== Drosophila melanogaster Sphingomyelin phosphodiesterase (CG15533) ==

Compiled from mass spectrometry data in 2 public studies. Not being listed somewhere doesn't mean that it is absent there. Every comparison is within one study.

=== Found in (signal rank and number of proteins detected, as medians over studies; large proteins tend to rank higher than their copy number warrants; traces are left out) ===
midgut [rank 1300 of 2400 (1 study)]
whole body [rank 2100 of 3100 (1 study)]

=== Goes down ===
0 h RPF vs -4 h RPF — midguts of w1118 Drosophila melanogaster animals — 2.4x (n=4)